## Water-insoluble versus water-soluble proteins in the young rhesus macaque lens nucleus

Lens nuclei from 4-year-old female rhesus macaques were homogenised in aqueous buffer and separated by centrifugation. The soluble supernatant is compared with the SDS-dissolved pellet. Proteins enriched in the pellet are mainly membrane-bound, cytoskeletal or aggregated, while soluble cytosolic proteins stay in the supernatant.

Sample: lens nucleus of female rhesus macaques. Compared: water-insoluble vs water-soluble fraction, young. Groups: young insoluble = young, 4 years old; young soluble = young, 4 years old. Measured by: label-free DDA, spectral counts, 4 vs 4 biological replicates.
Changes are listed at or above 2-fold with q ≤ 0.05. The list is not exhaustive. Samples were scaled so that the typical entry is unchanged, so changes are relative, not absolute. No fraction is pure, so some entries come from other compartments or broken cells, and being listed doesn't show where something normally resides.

Of 412 proteins tested, 52 were higher and 31 lower in “young insoluble” than in “young soluble”.

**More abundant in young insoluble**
* Gap junction protein (GJA8) [F7D0V5]: 58×, 4/4 agree
* Periaxin (PRX) [F6XQH6]: 29×, 4/4 agree
* Beaded filament structural protein 2 (BFSP2) [F7GTI9]: 21×, 4/4 agree
* Lactase like (LCTL) [F7HKH3]: 16×, 4/4 agree
* Filensin (BFSP1) [F6T1N8]: 15×, 4/4 agree
* Lens fiber membrane intrinsic protein (LIM2) [F7AI55]: 11×, 4/4 agree
* Rac family small GTPase 1 (RAC1) [F7GY91]: 10×, 4/4 agree
* ARVCF delta catenin family member (ARVCF) [F7H0U5]: 9.5×, 4/4 agree
* Tubulin-folding cofactor B (TBCB) [H9EMA0]: 9.2×, 4/4 agree
* T-complex protein 1 subunit eta (CCT7) [A0A1D5RDC8]: 9.1×, 4/4 agree
* Catenin beta-1 (CTNNB1) [F7GNE4]: 8.1×, 4/4 agree
* Dihydropyrimidinase like 2 (DPYSL2) [A0A1D5Q0K5]: 7.8×, 4/4 agree
* Plectin (PLEC) [F7ABN9]: 7.8×, 4/4 agree
* RAB6A, member RAS onco family (RAB6A) [F7A091]: 7.2×, 4/4 agree
* Cadherin 2 (CDH2) [F6WI86]: 7×, 4/4 agree
* Tubulin beta chain (TUBB) [P69895]: 6.7×, 4/4 agree
* Erythrocyte membrane protein band 4.1 like 2 (EPB41L2) [F7BWK5]: 6.6×, 4/4 agree
* Cofilin-2 (CFL2) [G7MXF7]: 6.3×, 4/4 agree
* Cell division control protein 42 homolog (CDC42) [F7FVX9]: 6.2×, 4/4 agree
* Tudor domain-containing protein 7 (TDRD7) [H9EVV9]: 5.8×, 4/4 agree
* Ras homolog family member A (RHOA) [A0A1D5QCN2]: 5.5×, 4/4 agree
* Filamin C (FLNC) [F7GZ13]: 5.4×, 4/4 agree
* Nucleosome assembly protein 1 like 4 (NAP1L4) [A0A5F8A9Q1]: 5.3×, 4/4 agree
* Ankyrin 2 (ANK2) [F7H4E8]: 5.2×, 4/4 agree
* RuvB-like helicase (RUVBL2) [A0A5F7ZW22]: 4.9×, 4/4 agree
* Protein phosphatase 2 scaffold subunit Aalpha (PPP2R1A) [F6RRV0]: 4.2×, 4/4 agree
* Single-pass membrane protein with coiled-coil domains 3 (SMCO3) [A0A5F7ZM62]: 4.2×, 4/4 agree
* Catenin alpha 2 (CTNNA2) [F6YFG3]: 4.1×, 4/4 agree
* Dynein cytoplasmic 1 heavy chain 1 (DYNC1H1) [A0A5F7ZPZ3]: 4.1×, 4/4 agree
* H(+)-transporting two-sector ATPase (ATP6V1A) [F7HT50]: 3.7×, 4/4 agree
* Cullin associated and neddylation dissociated 1 (CAND1) [H9EMN0]: 3.4×, 4/4 agree
* RAB11B, member RAS onco family (RAB11B) [A0A5F7Z7J0]: 3.2×, 4/4 agree
* Vimentin (VIM) [G7N1N6]: 3.1×, 4/4 agree
* Spectrin beta chain (SPTBN1) [I0FIZ4]: 3×, 4/4 agree
* N-myc downstream regulated 1 (NDRG1) [F6SHZ8]: 2.9×, 4/4 agree
* ATP-dependent RNA helicase (EIF4A2) [F7GUR7]: 2.8×, 4/4 agree
* Filamin A (FLNA) [F7GCM2]: 2.4×, 4/4 agree
* Protein 4.1 (EPB41) [F6W871]: 2.3×, 4/4 agree
* Elongation factor 1-alpha (EEF1A1) [F7AW94]: 2.3×, 4/4 agree
* Clathrin heavy chain (CLTC) [F7B8E8]: 2.2×, 4/4 agree
* Karyopherin subunit beta 1 (KPNB1) [F7AQQ3]: 2×, 4/4 agree

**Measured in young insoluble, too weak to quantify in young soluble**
* Solute carrier family 2, facilitated glucose transporter member 1 (SLC2A1) [A0A1D5R1Y8]: 4/4 replicates
* Neuronal cell adhesion molecule (NRCAM) [F6V7H4]: 4/4 replicates
* Gap junction protein (GJA3) [A0A5F7ZEN7]: 4/4 replicates
* Limbic system associated membrane protein (LSAMP) [F7FED6]: 4/4 replicates
* Aquaporin-5 (AQP5) [A0A5F8A7N3]: 4/4 replicates
* Spectrin beta chain (SPTB) [A0A1D5Q6B2]: 4/4 replicates
* N-acetylated alpha-linked acidic dipeptidase 2 (NAALAD2) [F7CMB6]: 4/4 replicates
* Spectrin beta chain (SPTBN2) [F6W8M4]: 4/4 replicates
* Synaptobrevin homolog YKT6 (YKT6) [F6PLE2]: 4/4 replicates
* Periplakin (PPL) [F6RZ23]: 4/4 replicates
* Alpha-1,4 glucan phosphorylase (PYGB) [F6RV29]: 4/4 replicates

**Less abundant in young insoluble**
* Adenosylhomocysteinase (AHCY) [H9ES33]: 18×, 4/4 agree
* Nucleoside diphosphate kinase (NME2) [F7H6X2]: 16×, 4/4 agree
* Macrophage migration inhibitory factor (MIF) [Q6DN04]: 7.7×, 4/4 agree
* Aldo-keto reductase family 1 member B (AKR1B1) [A0A1D5Q1K7]: 7×, 4/4 agree
* Phosphatidylethanolamine binding protein 1 (PEBP1) [A0A1D5QFC1]: 4.8×, 4/4 agree
* protein deglycase (PARK7) [H9FPH1]: 4.5×, 4/4 agree
* Crystallin gamma B (CRYGB) [A0A5S7X113]: 4.3×, 4/4 agree
* Gamma-crystallin C (CRYGC) [A3RLD8]: 4.3×, 4/4 agree
* 6-phosphogluconate dehydrogenase, decarboxylating (PGD) [F7GIV7]: 4.2×, 4/4 agree
* Peroxiredoxin-1 (PRDX1) [G7MGP8]: 4.2×, 4/4 agree
* Crystallin gamma D (CRYGD) [F6PWY4]: 4.2×, 4/4 agree
* Transketolase (TKT) [I0FJ64]: 4.1×, 4/4 agree
* Malate dehydrogenase (MDH1) [A0A1D5R251]: 4.1×, 4/4 agree
* Peptidyl-prolyl cis-trans isomerase A (PPIA) [P62940]: 4.1×, 4/4 agree
* Beta/gamma crystallin 'Greek key' domain-containing protein (LOC711450) [F7AV55]: 4×, 4/4 agree
* Crystallin beta B1 (CRYBB1) [F7F0F8]: 4×, 4/4 agree
* Serpin family B member 6 (SERPINB6) [H9H396]: 3.7×, 4/4 agree
* Fatty acid binding protein 5 (FABP5) [F6YIY5]: 3.7×, 4/4 agree
* Crystallin gamma S (CRYGS) [F6WSD9]: 3.7×, 4/4 agree
* Superoxide dismutase [Cu-Zn] (SOD1) [Q8HXQ0]: 3.5×, 4/4 agree
* Malic enzyme (ME1) [G7MPT7]: 3.5×, 4/4 agree
* Crystallin beta A4 (CRYBA4) [F7F0G3]: 3.3×, 4/4 agree
* Crystallin beta A1 (CRYBA1) [F6T4W0]: 3.2×, 4/4 agree
* Phosphoglycerate kinase (PGK1) [I0FSL5]: 3.2×, 4/4 agree
* Glutathione synthetase (GSS) [F7EMC7]: 3.2×, 4/4 agree
* Tumor protein p53 inducible protein 3 (TP53I3) [F7BPI7]: 2.9×, 4/4 agree
* Ubiquitin carboxyl-terminal hydrolase (UCHL1) [A0A1D5RBB0]: 2.7×, 4/4 agree
* Betaine--homocysteine S-methyltransferase 2 (BHMT2) [F6YK88]: 2.5×, 4/4 agree
* Crystallin beta B2 (CRYBB2) [F7FCM9]: 2.4×, 4/4 agree
* Heat shock cognate 71 kDa protein isoform 1 (HSPA8) [F6RLH5]: 2.2×, 4/4 agree
* Aldehyde dehydrogenase 1 family member A1 (ALDH1A1) [A0A5F7ZL92]: 2×, 4/4 agree

The insoluble side is enriched for fibre-cell membrane proteins: connexins 50 and 46, aquaporin-5, the lens integral membrane protein LIM2 and GLUT1 (SLC2A1). Beaded filament proteins and adherens-junction components such as N-cadherin, beta-catenin and ARVCF are also enriched there. Most beta- and gamma-crystallins, together with cytosolic metabolic and redox enzymes like transketolase, peroxiredoxin-1 and SOD1, are instead recovered mainly in the soluble fraction.